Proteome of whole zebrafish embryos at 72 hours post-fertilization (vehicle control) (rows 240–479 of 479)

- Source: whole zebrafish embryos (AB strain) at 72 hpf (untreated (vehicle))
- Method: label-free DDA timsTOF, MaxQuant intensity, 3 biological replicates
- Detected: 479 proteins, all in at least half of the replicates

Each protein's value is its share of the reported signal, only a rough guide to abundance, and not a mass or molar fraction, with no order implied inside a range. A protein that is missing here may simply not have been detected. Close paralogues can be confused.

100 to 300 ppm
- Alanine--tRNA ligase (aars1)
- 3-ketoacyl-CoA thiolase, mitochondrial (acaa2)
- ATP-citrate synthase (aclya)
- Aconitate hydratase, mitochondrial (aco2)
- Actinin alpha 3a (actn3a)
- AHNAK nucleoprotein (ahnak)
- A kinase (PRKA) anchor protein 8-like (akap8l)
- Delta-1-pyrroline-5-carboxylate synthase (aldh18a1)
- Fructose-bisphosphate aldolase (aldoaa)
- Fructose-bisphosphate aldolase C-B (aldocb)
- AMP deaminase (ampd1)
- Annexin (anxa2a)
- Rho GDP-dissociation inhibitor 1 (arhgdia)
- ATP synthase subunit O, mitochondrial (atp5po)
- bcam
- Calpain small subunit 1a (capns1a)
- F-actin-capping protein subunit beta (capzb)
- Clathrin heavy chain (cltca)
- Crystallin, beta A1, like (cryba1l1)
- Beta-crystallin A2 (cryba2b)
- RNA helicase (ddx39aa)
- Desmin (desma)
- Dihydrolipoyl dehydrogenase (dldh)
- Elongation factor 1-delta (eef1da)
- Electron transfer flavoprotein subunit alpha (etfa)
- Fumarate hydratase, mitochondrial (fh)
- flna
- Fascin (fscn1a)
- Glycine amidinotransferase, mitochondrial (gatm)
- glutamine--fructose-6-phosphate transaminase (isomerizing) (gfpt1)
- Guanine nucleotide-binding protein G(o) subunit alpha (gnao1a)
- Aspartate aminotransferase (got2b)
- glutathione transferase (gstm)
- Hbae3 protein (hbae3)
- Vigilin (hdlbpa)
- Uncharacterized protein isoform X4 (hm:zehn1575)
- Non-histone chromosomal protein HMG-like (hmgn1b)
- Heterogeneous nuclear ribonucleoprotein L (hnrnpl)
- Heterogeneous nuclear ribonucleoprotein U-like protein 1 (hnrnpul1l)
- Insulin-like growth factor 2 mRNA-binding protein 1 (igf2bp1)
- Interleukin enhancer-binding factor 3 homolog (ilf3)
- MICOS complex subunit MIC60 (immt)
- Inosine-5'-monophosphate dehydrogenase 1b (impdh1b/impdh1a)
- Zgc:109868 (krt92)
- Galectin (lgals1l1)
- Myristoylated alanine-rich C-kinase substrate (marcksb)
- Myosin-binding protein H (mybphb)
- Myosin regulatory light chain 2, skeletal muscle isoform B (mylpfb)
- Myomesin 1A (skelemin) (myom1a)
- Cytochrome c oxidase subunit NDUFA4 (ndufa4a)
- NSFL1 cofactor p47 (nsfl1c)
- Novel protein similar to human proliferation-associated 2G4 protein (PA2G4) (pa2g4a)
- Pyruvate carboxylase (pcxa)
- Phosphoglucomutase-1 (pgm1)
- Pyruvate kinase (pkma)
- Pyruvate kinase (pkmb)
- inorganic diphosphatase (ppa1b)
- Periplakin (ppl)
- Peroxiredoxin-6 (prdx6)
- Prosaposin (psap)
- 26S proteasome non-ATPase regulatory subunit 3 (psmd3)
- 26S proteasome non-ATPase regulatory subunit 6 (psmd6)
- 26S proteasome non-ATPase regulatory subunit 8 (psmd8)
- Alpha-1,4 glucan phosphorylase (pygma)
- Dihydropteridine reductase (qdpra)
- Large ribosomal subunit protein uL1 (rpl10a)
- Large ribosomal subunit protein eL14 (rpl14)
- Ribosomal protein L15 (rpl15)
- Large ribosomal subunit protein uL22 (rpl17)
- Large ribosomal subunit protein eL22 (rpl22)
- Large ribosomal subunit protein eL28 (rpl28)
- Large ribosomal subunit protein eL31 (rpl31)
- Large ribosomal subunit protein uL29 (rpl35)
- Large ribosomal subunit protein eL33 (rpl35a)
- Ribosomal protein L4 (rpl4)
- Small ribosomal subunit protein uS15 (rps13)
- Small ribosomal subunit protein uS12 (rps23)
- Small ribosomal subunit protein uS4 (rps9)
- Small ribosomal subunit protein uS2 (rpsa)
- Ribosome-binding protein 1b (rrbp1b)
- Protein S100 (s100a10b)
- Glutamate receptor (si:ch211-251b21.1)
- Structural maintenance of chromosomes protein (smc1al)
- Staphylococcal nuclease domain-containing protein 1 (snd1)
- Sarcalumenin (srl)
- Hsc70-interacting protein (st13)
- Thimet oligopeptidase (thop1)
- Triosephosphate isomerase A (tpi1a)
- Thioredoxin (TXN)
- Voltage-dependent anion-selective channel protein 3 (vdac3)
- Vitelline membrane outer layer 1 homolog b (vmo1b)
- WD repeat domain 1 (wdr1)
- 14-3-3 protein beta/alpha-B (ywhabb)
- 14-3-3 protein eta (ywhah)
- Tyrosine 3-monooxygenase/tryptophan 5-monooxygenase activation protein, theta polypeptide a (ywhaqa)

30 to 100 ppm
- Medium-chain specific acyl-CoA dehydrogenase, mitochondrial (acadm)
- Medium-chain acyl-CoA ligase ACSF2, mitochondrial (acsf2)
- Actin-related protein 3 (actr3)
- S-(hydroxymethyl)glutathione dehydrogenase (adh5)
- Adenylate kinase 2, mitochondrial (ak2)
- A kinase (PRKA) anchor protein 12b (akap12b)
- Annexin (anxa11a)
- Annexin (anxa1b)
- Annexin (anxa4)
- Annexin (anxa5b)
- DNA repair nuclease APEX1 (apex1)
- Sodium/potassium-transporting ATPase subunit alpha (atp1a1a.1)
- ATP synthase subunit d, mitochondrial (atp5pd)
- V-type proton ATPase subunit G (atp6v1g1)
- Bridging integrator 1b (bin1b)
- Complement C3a.1 precursor (c3a.1)
- Calreticulin (calr)
- Caveolae-associated protein 4b (cavin4b)
- T-complex protein 1 subunit gamma (cct3)
- Tetraspanin (cd81a)
- Cell division control protein 42 homolog (cdc42l)
- col14a1b
- Coatomer subunit gamma-2 (copg2)
- ferroxidase (cp)
- Pentraxin family member (crp2)
- Eukaryotic translation initiation factor 3 subunit A (eif3a)
- ELAV-like protein (elavl1b)
- Elongin-C (elocb)
- fabp2
- Fatty acid binding protein 11a (fabp4a)
- Golgi apparatus protein 1 (glg1a)
- Guanine nucleotide-binding protein G(I)/G(S)/G(T) subunit beta-1 (gnb1)
- Gelsolin (gsnb)
- H1.0 linker histone (h1-0)
- Trifunctional enzyme subunit beta, mitochondrial (hadhb)
- Histidine--tRNA ligase (hars)
- Histone acetyltransferase type B catalytic subunit (hat1)
- Host cell factor 1 (hcfc1b)
- High mobility group protein HMG-I/HMG-Y (hmga1a)
- High mobility group protein B2 (hmgb2a)
- High mobility group protein B2 (hmgb2b)
- Heterogeneous nuclear ribonucleoprotein A1 (hnrnpa1b)
- Heterogeneous nuclear ribonucleoprotein K (hnrnpk)
- HECT-type E3 ubiquitin transferase (huwe1)
- Insulin-like growth factor 2 mRNA-binding protein 3 (igf2bp3)
- Uncharacterized protein LOC449685 precursor (im:6908808)
- Internexin neuronal intermediate filament protein, alpha b (inab)
- KH domain-containing, RNA-binding, signal transduction-associated protein 1 (khdrbs1a)
- Importin subunit beta-1 (kpnb1)
- Lamin B1 (lmnb1)
- S-adenosylmethionine synthase (mat1a)
- Matn3a protein (matn3a)
- DNA replication licensing factor MCM3 (mcm3)
- Major vault protein (mvp)
- Myosin-9 (myh9a)
- Ubiquitin-like protein NEDD8 (nedd8l)
- proton-translocating NAD(P)(+) transhydrogenase (nnt)
- Non-POU domain-containing octamer-binding protein (nono)
- Nucleolar protein 56 (nop56)
- Nucleolar protein 58 (nop58)
- Proliferation-associated 2G4, b (pa2g4b)
- Pyruvate carboxylase (pcxb)
- PDZ and LIM domain 1 (Elfin) (pdlim1)
- ATP-dependent 6-phosphofructokinase (pfklb)
- Profilin (pfn1)
- Prohibitin (phb2a)
- Peptidyl-prolyl cis-trans isomerase (pin1)
- Periostin (postnb)
- Peptidyl-prolyl cis-trans isomerase (ppib)
- Serine/threonine-protein phosphatase (ppp1caa)
- Proteasome subunit alpha type (psma1)
- 26S proteasome regulatory subunit 8 (psmc5)
- 26S proteasome regulatory subunit 10B (psmc6)
- 26S proteasome non-ATPase regulatory subunit 2 (psmd2)
- Apoptosis-associated speck-like protein containing a CARD (pycard)
- Ras-related protein Rab-2A (rab2a)
- small monomeric GTPase (rab5c)
- Ran-specific GTPase-activating protein (ranbp1)
- Large ribosomal subunit protein eL20 (rpl18a)
- Large ribosomal subunit protein eL42 (rpl36a)
- Large ribosomal subunit protein uL18 (rpl5b)
- Large ribosomal subunit protein uL2 (rpl8)
- Dolichyl-diphosphooligosaccharide--protein glycosyltransferase subunit 2 (rpn2)
- Small ribosomal subunit protein eS25 (rps25)
- Sarcosine dehydrogenase, mitochondrial (sardh)
- Protein transport protein Sec23A (sec23a)
- Septin (septin7a)
- SH3 domain-binding glutamic acid-rich-like protein (sh3bgrl)
- si:dkey-183i3.5
- Si:dkey-276j7.1 (si:dkey-276j7.1)
- ADP/ATP translocase (slc25a4)
- snap91b
- Serine/arginine-rich splicing factor 1A (srsf1a/srsf1b)
- Serine and arginine-rich-splicing factor 3a (srsf3a)
- Serine/arginine-rich splicing factor 5 (srsf5a)
- Stathmin (stmn1b)
- Stomatin (stom)
- Syntaxin-1B (stx1b)
- Succinate--CoA ligase (sucla2)
- FACT complex subunit (supt16h)
- Transaldolase (taldo1)
- TAR DNA-binding protein 43 (tardbpa)
- TAR DNA-binding protein 43 (tardbpb)
- Translation machinery-associated protein 7 (tma7)
- DNA topoisomerase I (top1a)
- 5,6-dihydroxyindole-2-carboxylic acid oxidase (tyrp1b)
- SUMO-activating enzyme subunit 2 (uba2)
- Valine--tRNA ligase (vars1)
- Metavinculin (vclb)
- Voltage-dependent anion-selective channel protein 2 (vdac2)
- wu:fb80c09
- Uncharacterized protein LOC550326 precursor (wu:fi12h07)
- 14-3-3 protein gamma-1 (ywhag1)
- 14-3-3 protein zeta/delta (ywhaz)
- Histone H1 (zgc:163061)
- RNA-binding protein 14 (zgc:77262)

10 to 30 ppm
- Calcium-transporting ATPase (atp2a1l)
- ATP synthase subunit b (atp5pb)
- Mitotic checkpoint protein BUB3 (bub3)
- Caveolae-associated protein 4a (cavin4a)
- Hsp90 co-chaperone Cdc37 (cdc37)
- CCHC-type zinc finger nucleic acid binding protein (cnbpb)
- Calponin (cnn2)
- Cathepsin D (ctsd)
- Envoplakin a (evpla)
- Trifunctional purine biosynthetic protein adenosine-3 (gart)
- 2-amino-3-ketobutyrate coenzyme A ligase, mitochondrial (gcat)
- Gelsolin (gsna)
- Hydroxysteroid dehydrogenase-like protein 2 (hsdl2)
- Microtubule-associated protein RP/EB family member 1 (mapre1b)
- Methionine--tRNA ligase, cytoplasmic (mars1)
- Myoglobin (mb)
- Presequence protease, mitochondrial (pitrm1)
- pleca
- peptidylprolyl isomerase (ppid)
- 26S proteasome non-ATPase regulatory subunit 11B (psmd11b)
- 26S proteasome non-ATPase regulatory subunit 13 (psmd13)
- Ras-related protein Rab-11A (rab11a)
- Ryanodine receptor 1 (ryr1b)
- Protein transport protein Sec61 subunit beta (sec61b)
- Stress-induced-phosphoprotein 1 (stip1)
- Mitochondrial import receptor subunit TOM70 (tomm70a)
- Uridine 5-monophosphate synthase (umps)
- Vimentin (vim)

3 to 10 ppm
- Small nuclear ribonucleoprotein Sm D2 (snrpd2)